**SSB – Lupus La protein, Sus scrofa**

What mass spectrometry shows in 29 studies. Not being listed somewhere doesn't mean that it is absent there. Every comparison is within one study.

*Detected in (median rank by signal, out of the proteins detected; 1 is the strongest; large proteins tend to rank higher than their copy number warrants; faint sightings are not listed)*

• granulosa cells — #120 of 3700 (2 studies, 95 to 140)
• ileum — #140 of 3300 (1 study)
• peripheral blood mononuclear cells — #150 of 2800 (1 study)
• pancreatic ductal organoids — #280 of 8300 (1 study)
• IPEC-J2 cells — #140 of 2000 (1 study)
• IPEC-J2 cells (Sus scrofa with Salmonella enterica) — #150 of 2100 (1 study)
• anterior pituitary cells — #330 of 6400 (1 study)
• bladder urothelium — #96 of 490 (1 study)
• duodenum — #290 of 3500 (1 study)
• stomach fundus — #240 of 2400 (1 study)
• cecum — #350 of 3500 (1 study)
• distal colon — #350 of 3200 (1 study)
• stomach pylorus — #340 of 3000 (1 study)
• endometrium — #500 of 5100 (1 study)
• proximal colon — #430 of 3500 (1 study)
• jejunum — #430 of 3500 (1 study)
• small intestine submucosa — #280 of 1300 (1 study)
• jejunum (Sus scrofa domesticus with Porcine epidemic diarrhea virus) — #310 of 1300 (1 study)
• lung — #720 of 6100 (1 study)
• pancreas — #840 of 6500 (2 studies, 670 to 1000)
• jejunum — #380 of 1300 (1 study)
• skeletal muscle — #620 of 3000 (1 study)
• left atrium — #810 of 5200 (1 study)
• right atrium — #880 of 5200 (1 study)
• left ventricle — #910 of 5000 (1 study)
• kidney — #790 of 3300 (1 study)
• right ventricle — #1000 of 5000 (1 study)
• breast — #660 of 2200 (1 study)
• vocal fold — #560 of 1600 (1 study)
• lung — #790 of 2800 (2 studies, 260 to 1300)
• airway leukocytes — #800 of 2400 (1 study)
• longissimus dorsi muscle — #1300 of 5100 (1 study)
• liver — #1200 of 3700 (2 studies)
• lung upper lobe — #1300 of 2900 (1 study)
• lung lower lobe — #1400 of 3200 (1 study)
• artery — #1200 of 2100 (1 study)
• cerebral cortex — #2000 of 4600 (1 study)
• caudate nucleus — #2200 of 5100 (1 study)
• heart — #1500 of 2400 (1 study)
• heart left ventricle — #1900 of 3500 (1 study)

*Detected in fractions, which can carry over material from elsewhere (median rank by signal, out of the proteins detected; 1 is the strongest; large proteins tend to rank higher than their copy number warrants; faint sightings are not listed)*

• liver, microsomes — #370 of 1600 (1 study)

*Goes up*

• Duchenne muscular dystrophy model (DMD exon 52 deletion) vs wild type [skeletal muscle (tibialis cranialis) of 3.5-month-old pigs]: 1.7x (n=3)

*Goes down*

• 6 months vs 0 months old, large-body Lijiang pigs [longissimus dorsi muscle of large-body Lijiang pigs]: 2.3x (n=3)
• 6 months vs 0 months old, small-body Lijiang pigs [longissimus dorsi muscle of small-body Lijiang pigs]: 1.6x (n=3)